**Proteins detected in dissociated cells of the marine sponge Halichondria panicea**

Specimens of the breadcrumb sponge Halichondria panicea were kept in seawater, some with added Vibrio bacteria (a strain native to this sponge or one from a sea anemone) for 30 or 60 minutes. The sponges were then dissociated into cell suspensions, which contain choanocyte-like and archaeocyte-like cells that engulf bacteria by phagocytosis. Material from all conditions is pooled here to show which sponge proteins are most prominent in these cells.

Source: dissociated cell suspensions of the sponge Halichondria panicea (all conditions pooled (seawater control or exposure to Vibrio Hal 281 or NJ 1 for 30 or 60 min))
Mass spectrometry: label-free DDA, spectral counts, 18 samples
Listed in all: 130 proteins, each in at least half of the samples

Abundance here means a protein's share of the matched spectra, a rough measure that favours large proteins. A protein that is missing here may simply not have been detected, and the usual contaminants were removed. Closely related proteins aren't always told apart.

1. LOC110982552 (Actin, cytoplasmic) [A0A8B7YW64] from Acanthaster planci — 140000 ppm
2. TUBB4B (Tubulin beta-4B chain) [P68371] from Bos taurus — 77000 ppm
3. LOC110977866 (Histone H3, embryonic) [A0A8B7Y696] from Acanthaster planci — 50000 ppm
4. RpL40 (Ubiquitin-ribosomal protein eL40 fusion protein) [P18101] from Drosophila melanogaster — 32000 ppm
5. Eef1a1 (Elongation factor 1-alpha 1) [P10126] from Bos taurus — 31000 ppm
6. TUBA1A (Tubulin alpha-1A chain) [P02552] from Gallus gallus — 29000 ppm
7. His2A (Histone H2A) [P84051] from Drosophila melanogaster — 24000 ppm
8. RAB7A (Ras-related protein Rab-7a) [P51149] from Bos taurus — 24000 ppm
9. A0A423TIC0 (Heat shock protein 83) from Penaeus vannamei — 24000 ppm
10. blw (ATP synthase subunit alpha, mitochondrial) [P35381] from Drosophila melanogaster — 23000 ppm
11. ARF1 (ADP-ribosylation factor 1) [P36397] from Arabidopsis thaliana — 19000 ppm
12. P83863 (Histone H2B) from Penaeus vannamei — 18000 ppm
13. A0A7M7PLF3 (Endoplasmic reticulum chaperone BIP) from Strongylocentrotus purpuratus — 15000 ppm
14. Hsc70-3 (Endoplasmic reticulum chaperone BiP) [P29844] from Drosophila melanogaster — 14000 ppm
15. A0A3S8NV19 (vesicle-fusing ATPase) from Halichondria panicea — 14000 ppm
16. Sfn (14-3-3 protein sigma) [O70456] from Bos taurus — 13000 ppm
17. A0A7M7T1N8 (Clathrin heavy chain) from Strongylocentrotus purpuratus — 12000 ppm
18. C7M84_013888 (ATP synthase subunit beta) [A0A3R7SN35] from Penaeus vannamei — 11000 ppm
19. A0A7M7RAS7 (small monomeric GTPase) from Strongylocentrotus purpuratus — 9200 ppm
20. RpS14a (Small ribosomal subunit protein uS11A) [C0HKA0] from Drosophila melanogaster — 9100 ppm
21. ACTR3 (Actin-related protein 3) [P61157] from Bos taurus — 8800 ppm
22. hel-1 (Spliceosome RNA helicase DDX39B homolog) [Q18212] from Caenorhabditis elegans — 8700 ppm
23. LOC110987647 (Elongation factor 2-like) [A0A8B7ZKU6] from Acanthaster planci — 8300 ppm
24. A1XKR4 (Rab1) from Suberites domuncula — 7600 ppm
25. rps5 (Ribosomal protein S5) [B3F2Y0] from Suberites domuncula — 7300 ppm
26. A1XKR6 (Rab2) from Suberites domuncula — 7300 ppm
27. A1XKQ6 (small monomeric GTPase) from Suberites domuncula — 6900 ppm
28. ATP5F1B (ATP synthase F(1) complex catalytic subunit beta, mitochondrial) [P00829] from Bos taurus — 6900 ppm
29. A1XKU2 (ADP-ribosylation factor 6) from Suberites domuncula — 6300 ppm
30. MSN (Moesin) [P26038] from Bos taurus — 6200 ppm
31. ran-1 (GTP-binding nuclear protein ran-1) [O17915] from Bos taurus — 6000 ppm
32. A0A6C0SMU3 (Glyceraldehyde-3-phosphate dehydrogenase) from Halichondria panicea — 5700 ppm
33. Vha68-2 (V-type proton ATPase catalytic subunit A isoform 2) [Q27331] from Drosophila melanogaster — 5700 ppm
34. HSPA8 (Heat shock cognate 71 kDa protein) [O73885] from Bos taurus — 5600 ppm
35. PRPF8 (Pre-mRNA-processing-splicing factor 8) [Q6P2Q9] from Homo sapiens — 5500 ppm
36. RAB2B (small monomeric GTPase) [A0A8V1AHB3] from Gallus gallus — 5400 ppm
37. LOC110989727 (RNA helicase) [A0A8B7ZX64] from Acanthaster planci — 5200 ppm
38. LOC110979848 (Vacuolar proton pump subunit B) [A0A8B7YGX7] from Acanthaster planci — 5100 ppm
39. A0A7M7P8T9 (Large ribosomal subunit protein uL23 N-terminal domain-containing protein) from Strongylocentrotus purpuratus — 5000 ppm
40. Capsl (Calcyphosin-like protein) [Q6P8Y1] from Homo sapiens — 5000 ppm
41. ctl-2 (Peroxisomal catalase 1) [Q27487] from Caenorhabditis elegans — 4700 ppm
42. C7M84_002649 (26S proteasome regulatory subunit 7) [A0A3R7MC01] from Penaeus vannamei — 4600 ppm
43. PABPC1 (Polyadenylate-binding protein 1) [P11940] from Bos taurus — 4600 ppm
44. Q4KTE5 (Large ribosomal subunit protein eL38) from Suberites domuncula — 4500 ppm
45. PRKAR1A (cAMP-dependent protein kinase type I-alpha regulatory subunit) [P00514] from Bos taurus — 4400 ppm
46. LOC110986237 (Heat shock protein 83-like) [A0A8B7ZF81] from Acanthaster planci — 4400 ppm
47. A1XKS3 (Ras-related protein Rab-14) from Suberites domuncula — 4400 ppm
48. PPIB (Peptidyl-prolyl cis-trans isomerase B) [P23284] from Bos taurus — 4400 ppm
49. ATP6V1A (V-type proton ATPase catalytic subunit A) [P31404] from Bos taurus — 4300 ppm
50. STT3A (Dolichyl-diphosphooligosaccharide--protein glycosyltransferase subunit STT3A) [P46977] from Bos taurus — 4300 ppm
51. Q4KTD3 (Small ribosomal subunit protein uS4) from Suberites domuncula — 4200 ppm
52. Q4KTD9 (Small ribosomal subunit protein eS1) from Suberites domuncula — 4200 ppm
53. Calr (Calreticulin) [P14211] from Bos taurus — 4000 ppm
54. A0A6G6CSS7 (Cytoplasmic aconitate hydratase) from Halichondria panicea — 3700 ppm
55. DYNC1H1_1 (Dynein heavy chain, cytoplasmic) [A0AAN8WJZ0] from Halocaridina rubra — 3600 ppm
56. A0A3R7QDG2 (threonine--tRNA ligase) from Penaeus vannamei — 3600 ppm
57. CCT6A (T-complex protein 1 subunit zeta) [P40227] from Bos taurus — 3600 ppm
58. RHOB (Rho-related GTP-binding protein RhoB) [P62745] from Bos taurus — 3500 ppm
59. Cab39 (Calcium-binding protein 39) [Q06138] from Bos taurus — 3500 ppm
60. EFTUD2 (116 kDa U5 small nuclear ribonucleoprotein component) [A4FUD3] from Bos taurus — 3400 ppm
61. A0A3S8NV18 (26S proteasome regulatory subunit 6B) from Halichondria panicea — 3200 ppm
62. A0A7M7NXU0 (T-complex protein 1 subunit eta) from Strongylocentrotus purpuratus — 3200 ppm
63. Snx12 (Sorting nexin-12) [O70493] from Homo sapiens — 3200 ppm
64. Q4KTB9 (Small ribosomal subunit protein uS12) from Suberites domuncula — 3200 ppm
65. LOC110987563 (Serine/threonine-protein phosphatase) [A0A8B7ZMF4] from Acanthaster planci — 3000 ppm
66. IDH1 (Isocitrate dehydrogenase [NADP] cytoplasmic) [O75874] from Homo sapiens — 3000 ppm
67. eIF4A (Eukaryotic initiation factor 4A) [Q02748] from Drosophila melanogaster — 3000 ppm
68. A0A7M7GLS2 (6-phosphogluconate dehydrogenase, decarboxylating) from Strongylocentrotus purpuratus — 2900 ppm
69. phb-2 (Mitochondrial prohibitin complex protein 2) [P50093] from Caenorhabditis elegans — 2900 ppm
70. Q4KTC3 (Small ribosomal subunit protein uS13) from Suberites domuncula — 2800 ppm
71. A1XKT0 (Ras-related protein Rab) from Suberites domuncula — 2800 ppm
72. sca-1 (Calcium-transporting ATPase) [G5EEK8] from Caenorhabditis elegans — 2800 ppm
73. Q4KTE0 (40S ribosomal protein S3) from Suberites domuncula — 2700 ppm
74. CCT5 (T-complex protein 1 subunit epsilon) [P48643] from Homo sapiens — 2500 ppm
75. HSP70-1 (Heat shock 70 kDa protein 1) [P22953] from Arabidopsis thaliana — 2300 ppm
76. LOC110978965 (Enolase) [A0A8B7Y9X9] from Acanthaster planci — 2300 ppm
77. nop5 (Nucleolar protein 58) [Q9VM69] from Drosophila melanogaster — 2200 ppm
78. C7M84_002403 (Catalase) [A0A3R7QHC4] from Penaeus vannamei — 2200 ppm
79. CTIMC (Triosephosphate isomerase, cytosolic) [P48491] from Arabidopsis thaliana — 2100 ppm
80. GluProRS (Bifunctional glutamate/proline--tRNA ligase) [P28668] from Drosophila melanogaster — 2100 ppm
81. Fib (rRNA 2'-O-methyltransferase fibrillarin) [Q9W1V3] from Drosophila melanogaster — 2000 ppm
82. AAC2 (ADP,ATP carrier protein 2, mitochondrial) [P40941] from Arabidopsis thaliana — 1900 ppm
83. ACTR2 (Actin-related protein 2) [A7MB62] from Bos taurus — 1900 ppm
84. Mdh2b (Malate dehydrogenase) [Q8T412] from Drosophila melanogaster — 1900 ppm
85. Drg1 (Developmentally-regulated GTP-binding protein 1) [P32233] from Bos taurus — 1900 ppm
86. Q4KTF4 (Large ribosomal subunit protein eL30) from Suberites domuncula — 1900 ppm
87. Sar1a (Small COPII coat GTPase SAR1A) [P36536] from Bos taurus — 1900 ppm
88. A0A3Q8QF83 (26S proteasome non-ATPase regulatory subunit 2) from Halichondria panicea — 1800 ppm
89. QM (L10) [Q6LAG5] from Suberites domuncula — 1800 ppm
90. ARP2 (Large ribosomal subunit protein uL3y) [P22738] from Arabidopsis thaliana — 1800 ppm
91. Hsp90aa1 (Heat shock protein HSP 90-alpha) [P07901] from Mus musculus — 1700 ppm
92. A0A3Q8QFZ6 (Proteasome subunit alpha type) from Halichondria panicea — 1700 ppm
93. SNRNP200 (U5 small nuclear ribonucleoprotein 200 kDa helicase) [O75643] from Drosophila melanogaster — 1700 ppm
94. Moe (Moesin/ezrin/radixin homolog 1) [P46150] from Drosophila melanogaster — 1600 ppm
95. DDX5 (Probable ATP-dependent RNA helicase DDX5) [P17844] from Homo sapiens — 1600 ppm
96. A0A3S8NUY2 (26S proteasome regulatory subunit 6A-B) from Halichondria panicea — 1600 ppm
97. SEC61A2 (Protein transport protein Sec61 subunit alpha isoform 2) [Q2KHX4] from Bos taurus — 1500 ppm
98. his-3 (Histone H2A) [P09588] from Caenorhabditis elegans — 1500 ppm
99. A0A3R7QHU5 (Dynein light chain) from Penaeus vannamei — 1500 ppm
100. Q4KTH4 (Large ribosomal subunit protein uL11) from Suberites domuncula — 1500 ppm
101. A0A3S8NUZ7 (26S proteasome regulatory subunit 4) from Halichondria panicea — 1400 ppm
102. A0A7M7R9E3 (MHD domain-containing protein) from Strongylocentrotus purpuratus — 1300 ppm
103. A1XKU4 (Arf10) from Suberites domuncula — 1300 ppm
104. A0A3S8NV26 (Proteasome subunit alpha type) from Halichondria panicea — 1200 ppm
105. Q4KTB7 (40S ribosomal protein S25) from Suberites domuncula — 1200 ppm
106. A0A423SYM7 (Citrate synthase) from Penaeus vannamei — 1200 ppm
107. Q4KTC5 (Small ribosomal subunit protein uS9) from Suberites domuncula — 1200 ppm
108. GRP94 (Heat shock protein 83) [A0A1R7T362] from Penaeus vannamei — 1200 ppm
109. JNK (Stress-activated protein kinase JNK) [Q966Y3] from Suberites domuncula — 1100 ppm
110. A0A3R7LUW9 (Vacuolar protein sorting-associated protein 26) from Penaeus vannamei — 1100 ppm
111. A1XKQ7 (small monomeric GTPase) from Suberites domuncula — 1100 ppm
112. A0A7M7SX14 (Succinate dehydrogenase [ubiquinone] iron-sulfur subunit, mitochondrial) from Strongylocentrotus purpuratus — 1100 ppm
113. A0AAN9FUW3 (non-specific serine/threonine protein kinase) from Halocaridina rubra — 1100 ppm
114. unc-101 (AP-1 complex subunit mu-1-I) [P35602] from Bos taurus — 1000 ppm
115. CaMKI (Calcium/calmodulin-dependent protein kinase type 1) [Q7JMV3] from Drosophila melanogaster — 1000 ppm
116. A0A7M7PMG6 (dynamin GTPase) from Strongylocentrotus purpuratus — 950 ppm
117. A0A7M7RCC8 (Coatomer subunit delta) from Strongylocentrotus purpuratus — 930 ppm
118. A0A3S8NV27 (26S proteasome non-ATPase regulatory subunit 14) from Halichondria panicea — 920 ppm
119. alh-3 (10-formyltetrahydrofolate dehydrogenase) [G5ECV9] from Caenorhabditis elegans — 890 ppm
120. A0A423SN06 (Glucose-6-phosphate isomerase) from Penaeus vannamei — 870 ppm
121. A0A3Q8QF19 (Proteasome subunit beta) from Halichondria panicea — 820 ppm
122. adkA (Adenylate kinase) [Q54QJ9] from Arabidopsis thaliana — 770 ppm
123. SK128_010010 (Uncharacterized protein) [A0AAN8XSB4] from Halocaridina rubra — 760 ppm
124. Q4KTI6 (Large ribosomal subunit protein uL2) from Suberites domuncula — 750 ppm
125. Sars1 (Serine--tRNA ligase, cytoplasmic) [P26638] from Bos taurus — 740 ppm
126. RPL36AA (Large ribosomal subunit protein eL42z/eL42y) [O23290] from Arabidopsis thaliana — 720 ppm
127. PAK2 (Serine/threonine-protein kinase PAK 2) [Q13177] from Homo sapiens — 680 ppm
128. cdc-48.2 (Transitional endoplasmic reticulum ATPase homolog 2) [P54812] from Caenorhabditis elegans — 680 ppm
129. A0A3Q8QF33 (Proteasome subunit alpha type) from Halichondria panicea — 660 ppm
130. Stt3b (Dolichyl-diphosphooligosaccharide--protein glycosyltransferase subunit STT3B) [Q3TDQ1] from Homo sapiens — 620 ppm

The most prominent proteins are cytoskeletal actin and tubulins, histones, translation factors and chaperones such as HSP90 and BiP. Rab GTPases (Rab7a, Rab1, Rab2, Rab14), ARF1 and ARF6, clathrin heavy chain and V-type proton ATPase subunits also rank highly, which fits cells active in vesicle trafficking and endolysosomal processing. Values are each protein's share of all spectra counted in the pooled material, not absolute amounts. Because sponge proteins were named by similarity to proteins of other animals, the names point to conserved protein families rather than to confirmed orthologues.